Glycine max apx2 (L-ascorbate peroxidase)

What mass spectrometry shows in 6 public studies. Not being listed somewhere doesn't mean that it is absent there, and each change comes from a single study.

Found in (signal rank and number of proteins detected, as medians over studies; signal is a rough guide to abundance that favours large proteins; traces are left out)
root: no. 25 of 5500 (1 study)
leaf: no. 92 of 1800 (4 studies, 60 to 130)
radicle: no. 140 of 3100 (1 study)
leaf (Glycine max with Tetranychus urticae): no. 85 of 840 (1 study)

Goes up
leaves of soybean plants (Glycine max); Tetranychus urticae infestation (21 days) vs not infested: 2.5x (n=3)

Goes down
radicles of germinating soybean seeds; 50 mM CaCl2 vs water: 1.5x (n=3)